Title: 2-Hydroxyvaleric acid

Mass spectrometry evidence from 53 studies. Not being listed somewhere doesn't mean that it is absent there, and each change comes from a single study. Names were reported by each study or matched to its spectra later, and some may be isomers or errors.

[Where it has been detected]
blood plasma (Homo sapiens) | 8 studies
liver (Mus musculus) | 4 studies
heart (Mus musculus) | 4 studies
blood serum (Mus musculus) | 3 studies
leaf (Arabidopsis thaliana) | 2 studies
cerebrospinal fluid (Homo sapiens) | 2 studies
blood serum (Homo sapiens) | 2 studies
liver (Homo sapiens) | 2 studies
blood plasma (Mus musculus) | 2 studies
bone marrow-derived macrophages (Mus musculus) | 2 studies
feces (Mus musculus) | 2 studies
frontal cortex (Mus musculus) | 2 studies
liver (Rattus norvegicus) | 2 studies
cultured cells (Acinetobacter johnsonii) | 1 study
cultured cells (Acinetobacter radioresistens) | 1 study
inflorescence (Arabidopsis thaliana) | 1 study
root (Arabidopsis thaliana) | 1 study
blood plasma (Bos taurus) | 1 study
uterine fluid (Bos taurus) | 1 study
feces (Felis catus) | 1 study
cultured cells (Fusobacterium nucleatum) | 1 study
K562 cells (Homo sapiens) | 1 study
feces (Homo sapiens) | 1 study
saliva (Homo sapiens) | 1 study
cerebellum (Homo sapiens) | 1 study
inferior temporal gyrus (Homo sapiens) | 1 study
primary tumor (Homo sapiens) | 1 study
metastatic tumor (Homo sapiens) | 1 study
blood plasma (Mirounga angustirostris) | 1 study
kidney (Mus musculus) | 1 study
lung (Mus musculus) | 1 study
gastrocnemius muscle (Mus musculus) | 1 study
cecal contents (Mus musculus with Clostridium sporogenes) | 1 study
feces (Mus musculus with Clostridium sporogenes) | 1 study
urine (Mus musculus) | 1 study
cecal contents (Mus musculus with Bacteroides thetaiotaomicron with Clostridium sporogenes with Escherichia coli) | 1 study
cecal contents (Mus musculus with Bacteroides thetaiotaomicron with Clostridium sporogenes with Escherichia coli with Clostridioides difficile) | 1 study
extensor digitorum longus muscle (Mus musculus) | 1 study
soleus muscle (Mus musculus) | 1 study
astrocytes (Mus musculus) | 1 study
CD8+ T cells (Mus musculus) | 1 study
heart (Rattus norvegicus) | 1 study
blood serum (Rattus norvegicus) | 1 study
feces (microbial community with Canis lupus familiaris) | 1 study

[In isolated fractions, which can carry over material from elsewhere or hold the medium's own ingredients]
skeletal muscle, mitochondrial matrix (Mus musculus) | 2 studies
skeletal muscle, extramitochondrial buffer (Mus musculus) | 2 studies
cultured cells, culture medium (Acinetobacter johnsonii) | 1 study
cultured cells, culture medium (Acinetobacter radioresistens) | 1 study
cultured cells, culture medium (Eggerthella lenta) | 1 study
skeletal muscle, mitochondria (Mus musculus) | 1 study
HL-1 cells, culture medium (Mus musculus) | 1 study

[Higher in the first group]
60 min vs 0 min after glucose tolerance test without GLP-1, late fasting [blood plasma of fasting northern elephant seals]: 1.6x (n=5)
120 min vs 0 min of insulin infusion, late fasting [blood plasma of fasting northern elephant seals]: 1.7x (n=5)
low-fiber purified diet vs chow, both with anti-PD-1 [serum of female C57BL/6J mice bearing subcutaneous tumors]: 1.9x (n=8)
clindamycin with synbiotic (days 26-28) vs baseline [feces of healthy adult domestic shorthair cats]: 5.2x (n=8)
high-cellulose purified diet with 8% inulin vs low-fiber purified diet, both with anti-PD-1 [feces of female C57BL/6J mice bearing subcutaneous tumors]: 6.2x (n=6)